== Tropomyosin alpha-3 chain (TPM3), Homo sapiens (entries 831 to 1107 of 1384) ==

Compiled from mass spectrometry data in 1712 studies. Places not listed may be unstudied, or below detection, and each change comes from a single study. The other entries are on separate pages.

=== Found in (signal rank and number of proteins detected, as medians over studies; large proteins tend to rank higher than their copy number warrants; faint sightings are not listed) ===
decidua — rank 780 of 1900 (1 study)
retina — rank 1100 of 4100 (2 studies, 410 to 1900)
mammary xenograft tumor (Homo sapiens with Mus musculus) — rank 1600 of 8100 (1 study)
coronary artery — rank 530 of 880 (1 study)
MRC-5 cells — rank 1200 of 4700 (2 studies, 190 to 2300)
adipocytes — rank 1100 of 3700 (2 studies, 730 to 1500)
acute myeloid leukemia cells — rank 1200 of 4300 (1 study)
kidney cortex — rank 1100 of 3600 (2 studies, 30 to 2200)
iPSC-derived neural cells — rank 1700 of 8300 (1 study)
HEK293T cells (Homo sapiens with Human immunodeficiency virus 1) — rank 530 of 800 (1 study)
craniopharyngioma — rank 1100 of 3600 (1 study)
A673 cells — rank 1500 of 5900 (2 studies, 780 to 2200)
OECM-1 cells — rank 1600 of 6700 (1 study)
trophoblast stem cells — rank 1300 of 4400 (1 study)
HEK293T cells (Homo sapiens with Human immunodeficiency virus 2) — rank 560 of 820 (1 study)
RMG-1 cells — rank 1000 of 2500 (1 study)
NCI-H292 cells — rank 900 of 2000 (1 study)
NCM460 cells — rank 750 of 1300 (1 study)
Tig120 fibroblasts — rank 1200 of 3500 (1 study)
pancreatic duct-like organoids — rank 1500 of 5200 (2 studies, 1200 to 1800)
prostate cancer organoids — rank 1700 of 7100 (1 study)
monocyte-derived mature dendritic cells — rank 1300 of 3900 (1 study)
mature monocyte-derived dendritic cells (Homo sapiens with human herpesvirus 2) — rank 1300 of 3800 (1 study)
kidney tubulointerstitium — rank 1700 of 6800 (1 study)
liver microtissues — rank 770 of 1300 (1 study)
monocyte-derived mature dendritic cells (Homo sapiens with Human alphaherpesvirus 1) — rank 1300 of 3900 (1 study)
synovial membrane — rank 1800 of 7000 (1 study)
pleura — rank 1600 of 5500 (1 study)
VM-Cub-1 cells — rank 1100 of 2400 (1 study)
3D bone model — rank 1300 of 3300 (1 study)
pancreatic neuroendocrine neoplasm — rank 1900 of 7000 (1 study)
cartilage chondrocytes — rank 1300 of 3100 (1 study)
aqueous humor — rank 760 of 1100 (3 studies, 380 to 1200)
adrenal medulla — rank 1100 of 2400 (1 study)
iPSC-derived skeletal muscle cells — rank 800 of 1200 (1 study)
Ewing sarcoma xenograft tumors (Homo sapiens with Mus musculus) — rank 1800 of 5600 (1 study)
stem cell-derived cardiomyocyte aggregates — rank 1500 of 4000 (1 study)
lymphoblastoid cells — rank 1400 of 3600 (2 studies, 1400 to 1500)
tumor — rank 1900 of 6200 (1 study)
BT12 cells — rank 1200 of 2400 (1 study)
memory T cells — rank 1800 of 5500 (1 study)
carotid atherosclerotic plaque — rank 1000 of 1600 (1 study)
1BR3-hTERT cells — rank 2200 of 7400 (1 study)
myospheres — rank 1300 of 2500 (1 study)
naive pluripotent stem cells — rank 1800 of 4300 (1 study)
medulloblastoma tumor — rank 2400 of 8300 (1 study)
SNU-C5 cells (Homo sapiens with Escherichia coli) — rank 2600 of 9100 (1 study)
monocyte-derived mature dendritic cells (Homo sapiens with Human alphaherpesvirus 2) — rank 1700 of 3900 (1 study)
SNU-C5 cells — rank 2500 of 8000 (1 study)
bladder cancer cell lines — rank 2000 of 4900 (1 study)
testis — rank 1800 of 3900 (2 studies, 960 to 2600)
telencephalic organoids — rank 2200 of 5900 (1 study)
Huh7 cells (Homo sapiens with MERS coronavirus) — rank 2400 of 6900 (1 study)
motor cortex — rank 1600 of 3000 (1 study)
2102Ep cells — rank 1700 of 3200 (1 study)
naive T cells — rank 2300 of 5400 (1 study)
MRC-5 cells (Homo sapiens with Simian adenovirus Y25 with Severe acute respiratory syndrome coronavirus 2) — rank 2500 of 5900 (1 study)
HBLAK cells — rank 1600 of 2400 (1 study)
ventricular zone — rank 1700 of 2600 (1 study)
KM12L4a cells — rank 2500 of 5600 (1 study)
diffuse intrinsic pontine glioma cells — rank 1800 of 2600 (1 study)
A549 cells (Homo sapiens with Simian adenovirus Y25 with Severe acute respiratory syndrome coronavirus 2) — rank 2800 of 6400 (1 study)
Patu-T cells — rank 1900 of 2800 (1 study)
premotor cortex — rank 2200 of 3700 (1 study)
brain organoids (Homo sapiens with Oropouche virus) — rank 2900 of 5200 (1 study)
N/TERT-1 keratinocytes — rank 3400 of 6900 (1 study)
MDA-MB-231-LM2 cells — rank 3100 of 5600 (1 study)
cultured breast cell line — rank 3400 of 6900 (1 study)
MCF7 and T47D cells — rank 3600 of 7400 (1 study)
HFF cells infected with parasites (Toxoplasma gondii with Homo sapiens) — rank 2700 of 4000 (1 study)
iPSC-derived neuronal cells — rank 4000 of 7600 (1 study)
mesangial cells — rank 3900 of 6800 (1 study)

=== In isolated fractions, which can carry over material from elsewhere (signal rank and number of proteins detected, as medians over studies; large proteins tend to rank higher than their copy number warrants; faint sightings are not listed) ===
pancreatic stellate cells, culture medium — rank 22 of 2100 (1 study)
H1650 cells, culture medium — rank 13 of 730 (1 study)
liver, mitochondria — rank 11 of 480 (1 study)
aorta, anion exchange early peak — rank 18 of 1200 (1 study)
RPE-1 cells, culture medium — rank 6 of 130 (1 study)
IMR-90 cells, soluble fraction — rank 47 of 7100 (1 study)
MDA-MB-231 cells, cytosol — rank 42 of 4200 (1 study)
liver, RIPA-insoluble fraction — rank 27 of 1600 (1 study)
H1703 cells, culture medium — rank 23 of 1100 (1 study)
red blood cells, membranes — rank 22 of 770 (2 studies, 18 to 25)
MDA-MB-231 cells, membranes — rank 51 of 4300 (1 study)
H1975 cells, culture medium — rank 29 of 1200 (1 study)
fibroblasts, cytosol — rank 69 of 6100 (1 study)
fibroblasts, cytosol (Homo sapiens with Murine respirovirus) — rank 69 of 5900 (1 study)
SW1573 cells, culture medium — rank 31 of 970 (1 study)
red blood cells, membrane vesicles — rank 21 of 410 (1 study)
N/TERT keratinocytes, culture medium — rank 30 of 740 (1 study)
skeletal muscle, mitochondria-enriched fraction — rank 37 of 1100 (1 study)
monocyte-derived macrophages, culture medium — rank 35 of 930 (1 study)
MDA-MB-231 cells, nucleus — rank 79 of 4600 (1 study)
neutrophils, cytosol — rank 36 of 980 (2 studies, 27 to 46)
lung cancer cell lines, culture medium — rank 76 of 4100 (1 study)
H522 cells, culture medium — rank 42 of 1300 (1 study)
brain, total lysate — rank 40 of 1100 (1 study)
MIA PaCa-2 cells, culture medium — rank 64 of 2500 (3 studies, 54 to 120)
hippocampus, lysis buffer extract — rank 85 of 4300 (1 study)
HUVEC, culture medium — rank 74 of 3100 (1 study)
nasal epithelial cells, mucus — rank 86 of 4000 (1 study)
H2228 cells, culture medium — rank 51 of 1300 (1 study)
HT-29 cells, culture medium — rank 69 of 2200 (1 study)
induced pluripotent stem cells, culture medium — rank 61 of 1600 (1 study)
pancreatic cancer cells, culture medium — rank 57 of 1300 (1 study)
pancreatic cancer stem cells, culture medium — rank 59 of 1400 (1 study)
fetal cortex cerebroids, cellular CHAPS-soluble fraction — rank 83 of 2700 (1 study)
HT-29 cells, extracellular vesicles — rank 77 of 2300 (1 study)
HEK293 cells, nucleoplasm — rank 98 of 3700 (2 studies, 81 to 110)
MDA-MB-468 cells, culture medium — rank 82 of 2400 (1 study)
prefrontal cortex, small extracellular vesicles — rank 35 of 440 (1 study)
Capan-2 cells, culture medium — rank 40 of 560 (1 study)
HNSCC cell lines, culture medium — rank 94 of 3000 (1 study)
lung, soluble fraction — rank 83 of 2300 (1 study)
LoVo cells, culture medium — rank 82 of 2100 (1 study)
platelets, extracellular vesicles — rank 33 of 340 (1 study)
hippocampus, RIPA buffer extract — rank 120 of 4200 (1 study)
colorectal cancer cell lines, culture medium — rank 120 of 4100 (1 study)
CD4+ T cells, extracellular vesicles — rank 61 of 1000 (1 study)
podocytes, integrin adhesion complexes — rank 32 of 280 (1 study)
RPE1 cells, DNA-protein cross-links — rank 92 of 2200 (1 study)
bronchial epithelial cells, mucus — rank 120 of 4000 (1 study)
CD8+ T cells, extracellular vesicles — rank 49 of 580 (1 study)
HPDE cells, culture medium — rank 96 of 2000 (1 study)
adipose-derived mesenchymal stromal cells, culture medium — rank 140 of 3700 (2 studies, 80 to 190)
apoptotic bodies, extracellular vesicles — rank 110 of 2200 (1 study)
iPSC-derived astrocytes, culture medium — rank 130 of 3100 (1 study)
THP-1 macrophages, culture medium — rank 76 of 1100 (2 studies, 61 to 90)
amniotic epithelial cells, culture medium — rank 69 of 890 (1 study)
endothelial cells, soluble fraction — rank 53 of 530 (1 study)
BLaER1 cells, chromatin — rank 160 of 4800 (1 study)
umbilical vein endothelial cells, mitochondria — rank 130 of 2900 (1 study)
HCT116 cells, culture medium — rank 120 of 2400 (2 studies, 95 to 140)
cancer-associated fibroblasts, culture medium — rank 150 of 4100 (1 study)
endothelial cell-pericyte junctions, cell-cell junctions — rank 61 of 630 (1 study)
breast cancer cell lines, culture medium — rank 95 of 1500 (1 study)
HEK293F cells, nucleus — rank 180 of 5100 (1 study)
spinal cord, synaptoneurosomes — rank 190 of 5500 (1 study)
aorta, anion exchange late peak — rank 89 of 1200 (1 study)
MIA PaCa-2 cells, soluble fraction — rank 120 of 2000 (1 study)
Caco-2 cells, extracellular vesicles — rank 110 of 1700 (1 study)
HEK293T cells, gel filtration complex fractions — rank 110 of 1500 (1 study)
Jurkat cells, extracellular vesicles — rank 150 of 3100 (2 studies, 7 to 300)
activated naive B cells, cytoplasm — rank 66 of 560 (1 study)
aorta, whole extract — rank 98 of 1200 (1 study)
16HBE14o- cells, microvesicles — rank 170 of 3800 (1 study)
COLO 205 cells, culture medium — rank 140 of 2200 (1 study)
pancreatic ductal adenocarcinoma cells, secretome — rank 160 of 3100 (1 study)
A549 cells, cytosol — rank 45 of 240 (1 study)
circulating angiogenic cells, culture medium — rank 97 of 1100 (1 study)
kidney organoids, cellular fraction — rank 190 of 4100 (1 study)
amniotic mesenchymal stem cells, culture medium — rank 94 of 970 (1 study)
ASC52telo cells, extracellular vesicles — rank 190 of 3700 (1 study)
PLB-985 cells, extracellular vesicles — rank 120 of 1500 (1 study)
A549 cells, cytosol (Homo sapiens with Influenza A virus) — rank 50 of 240 (1 study)
regulatory T cells, extracellular vesicles — rank 94 of 840 (1 study)
HBEC34-KT cells, culture medium — rank 120 of 1400 (1 study)
U2OS cells, nucleus — rank 130 of 1600 (1 study)
iPSC-derived cardiac fibroblast matrix, decellularized extracellular matrix — rank 260 of 5700 (1 study)
naive pluripotent stem cells, chromatin — rank 260 of 5600 (1 study)
keratinocytes, culture medium — rank 130 of 1400 (2 studies, 110 to 150)
AsPC-1 cells, culture medium — rank 130 of 1300 (1 study)
HEK293F cells, cytoplasm — rank 270 of 5700 (1 study)
brain, extracellular matrix — rank 130 of 1200 (1 study)
LoVo cells, extracellular vesicles — rank 160 of 2000 (1 study)
HepG2 cells, culture medium — rank 120 of 1100 (1 study)
blood, depleted of abundant proteins — rank 98 of 710 (1 study)
brain microvascular endothelial cells, extracellular vesicles — rank 170 of 2200 (2 studies, 94 to 260)
natural killer cells, extracellular vesicles — rank 100 of 700 (1 study)
COLO 205 cells, extracellular vesicles — rank 170 of 2100 (1 study)
BJ fibroblasts, protein aggregates — rank 150 of 1500 (1 study)
SUIT-2 cells, culture medium — rank 170 of 1900 (1 study)
cerebral cortex, microvessels — rank 300 of 6100 (1 study)
SW480 cells, culture medium — rank 180 of 2200 (1 study)
liver, RIPA-soluble fraction — rank 190 of 2200 (1 study)
liver, low-speed pellet — rank 240 of 3600 (1 study)
PLB-985 cells, extracellular vesicles (Homo sapiens with Aspergillus fumigatus) — rank 160 of 1500 (1 study)
U937 cells, culture medium — rank 190 of 2100 (1 study)
16HBE14o- cells, microvesicles (Homo sapiens with Mycobacteroides abscessus) — rank 270 of 4500 (1 study)
HL-60 cells, nucleus — rank 180 of 1900 (1 study)
blood plasma, extracellular vesicles — rank 130 of 950 (5 studies, 120 to 150)
Huh7 cells, cytoplasm — rank 310 of 5700 (1 study)
YTS-1 cells, extracellular vesicles — rank 85 of 410 (1 study)
cerebral cortex, synaptosomes — rank 120 of 840 (1 study)
glioblastoma cells, culture medium — rank 200 of 2300 (2 studies, 100 to 310)
cancer-associated myofibroblasts, culture medium — rank 140 of 1000 (1 study)
coronary artery endothelial cells, nucleus — rank 150 of 1200 (1 study)
PANC-1 cells, culture medium — rank 170 of 1600 (3 studies, 52 to 180)
HCT116 cells, extracellular vesicles — rank 190 of 1800 (1 study)
MDS-L cells, nucleus — rank 220 of 2400 (1 study)
HaCaT cells, culture medium — rank 150 of 1100 (3 studies, 120 to 150)
K562 cells, NP-40-soluble fraction — rank 340 of 5400 (1 study)
iPSC-derived cardiomyocytes, culture medium — rank 180 of 1500 (1 study)
frontal cortex, high-speed pellet — rank 150 of 1100 (1 study)
3D bone model, culture medium — rank 220 of 2300 (1 study)
HUVEC, extracellular vesicles (Homo sapiens with Zika virus) — rank 120 of 660 (1 study)
A549 cells, nucleus — rank 190 of 1500 (1 study)
SW480 cells, extracellular vesicles — rank 200 of 1600 (2 studies, 160 to 230)
Caco-2 cells, culture medium — rank 220 of 2100 (2 studies, 64 to 380)
hemodialysis filter membrane eluate, eluate — rank 160 of 1000 (1 study)
monocyte-derived macrophages, cell surface — rank 150 of 890 (1 study)
HCT116 cells, membranes — rank 300 of 3800 (1 study)
NCI-H2081 cells, culture medium — rank 190 of 1400 (1 study)
salivary pellicle, 3-min pellicle — rank 97 of 350 (1 study)
umbilical vein endothelial cells, mitochondria (Homo sapiens with Acinetobacter baumannii) — rank 260 of 2600 (1 study)
fibroblasts, culture medium — rank 100 of 400 (1 study)
KU812 cells, RNA-binding proteome — rank 200 of 1400 (1 study)
brain, sarkosyl-insoluble fraction — rank 270 of 2500 (1 study)
HEK293 cells, cytosol — rank 320 of 3500 (1 study)
MCF-7 cells, extracellular vesicles — rank 250 of 2000 (3 studies, 84 to 540)
colorectal cancer organoids, culture medium — rank 350 of 3700 (1 study)
frontal cortex, sarkosyl-insoluble fraction — rank 220 of 1400 (2 studies, 110 to 320)
HEK293 cells, mitochondria — rank 410 of 5200 (4 studies, 110 to 1600)
dental pulp stem cells, culture medium — rank 280 of 2300 (1 study)
NLF cells, plasma membrane — rank 390 of 4300 (1 study)
NB-EBC1 cells, plasma membrane — rank 420 of 5000 (1 study)
placenta, culture medium — rank 130 of 490 (1 study)
HEK293 cells, soluble fraction — rank 390 of 4300 (1 study)
neutrophils, neutrophil extracellular traps — rank 150 of 640 (1 study)
vascular smooth muscle cells, extracellular vesicles — rank 170 of 740 (1 study)
atherosclerotic plaque, culture medium — rank 130 of 470 (1 study)
OE21 cells, culture medium — rank 210 of 1200 (1 study)
prefrontal cortex, large extracellular vesicles — rank 150 of 620 (1 study)
kidney organoids, extracellular matrix — rank 360 of 3500 (1 study)
KE-37 cells, centrosomes — rank 340 of 3000 (1 study)
K562 cells, lysosomes — rank 380 of 3700 (1 study)
bone marrow, extracellular vesicles — rank 190 of 950 (1 study)
WI-26 fibroblasts, culture medium — rank 280 of 2000 (1 study)
prostate cancer cells, culture medium — rank 370 of 3600 (2 studies, 36 to 710)
trophectoderm stem cells, cell surface — rank 200 of 1000 (1 study)
pancreatic cancer cell lines, culture medium — rank 340 of 2900 (2 studies, 300 to 380)
keratinocytes, integrin adhesion complexes — rank 240 of 1500 (1 study)
bone marrow mesenchymal stromal cells, culture medium — rank 280 of 1900 (1 study)
retina, lysis buffer extract — rank 430 of 4400 (1 study)
stem cells from human exfoliated deciduous teeth, culture medium — rank 300 of 2100 (1 study)
AC16 cells, extracellular vesicles — rank 300 of 2000 (1 study)
neuroblastoma xenograft, plasma membrane — rank 430 of 4300 (1 study)
SK-N-AS cells, plasma membrane — rank 440 of 4400 (1 study)
HEK293T cells, culture medium — rank 260 of 1600 (1 study)
LN-308 cells, culture medium — rank 220 of 1100 (1 study)
K562 cells, mitochondria — rank 380 of 3100 (1 study)
SH-SY5Y cells, extracellular neuromelanin-like granules — rank 290 of 1900 (1 study)
blood plasma, depleted of abundant proteins — rank 290 of 1900 (6 studies, 120 to 700)
HEK293T cells, extracellular vesicles — rank 440 of 4200 (1 study)
fibroblasts, nucleus — rank 560 of 6600 (1 study)
NBL-S cells, plasma membrane — rank 480 of 4800 (1 study)
trophectoderm stem cells, extracellular vesicles — rank 330 of 2300 (1 study)
A549 cells, early endosomes (Homo sapiens with Influenza A virus) — rank 600 of 7400 (1 study)
BEAS-2B cells, cytoplasm — rank 440 of 3800 (1 study)
fibroblasts, nucleus (Homo sapiens with Murine respirovirus) — rank 590 of 6600 (1 study)
RKO cells, culture medium — rank 340 of 2200 (1 study)
AGS cells, extracellular vesicles — rank 280 of 1400 (1 study)
Man-13 embryonic stem cells, culture medium — rank 350 of 2300 (1 study)
KM12L4a cells, culture medium — rank 380 of 2700 (1 study)
A549 cells, late endosomes (Homo sapiens with Influenza A virus) — rank 630 of 7200 (1 study)
adipocytes, culture medium — rank 300 of 1600 (1 study)
HAP1 cells, nucleus — rank 370 of 2400 (1 study)
MDA-MB-231 cells, extracellular vesicles — rank 340 of 2000 (2 studies, 320 to 360)
A431 cells, culture medium — rank 260 of 1100 (1 study)
MHCC97L cells, culture medium — rank 250 of 1100 (1 study)
OMM2.5 cells, extracellular vesicles — rank 310 of 1600 (1 study)
SK-N-BE(2)-C cells, plasma membrane — rank 550 of 4900 (1 study)
MCF7 cells, cytosol — rank 220 of 810 (1 study)
SH-SY5Y cells, plasma membrane — rank 540 of 4600 (1 study)
HF-TERT fibroblasts, cell surface (Homo sapiens with human cytomegalovirus) — rank 330 of 1700 (1 study)
cerebral cortex, synaptoneurosomes — rank 590 of 5400 (1 study)
breast adipose tissue, extracellular vesicles — rank 390 of 2300 (1 study)
brain microvessels, microvessels — rank 330 of 1600 (1 study)
HEK293 cells, culture medium — rank 420 of 2500 (1 study)
MOLM-14 cells, extracellular vesicles — rank 450 of 2800 (1 study)
myotubes, culture medium — rank 420 of 2500 (1 study)
AGS cells, extracellular vesicles (Homo sapiens with Helicobacter pylori) — rank 340 of 1600 (1 study)
angular gyrus, sarkosyl-insoluble fraction — rank 550 of 4000 (1 study)
HS-5 cells, culture medium — rank 380 of 1900 (1 study)
MRC-5 cells, membranes — rank 260 of 870 (1 study)
U2OS cells, microtubule-enriched residue — rank 470 of 2800 (1 study)
bone marrow mesenchymal stem cells, culture medium — rank 260 of 870 (1 study)
ascites, extracellular vesicles — rank 500 of 2900 (1 study)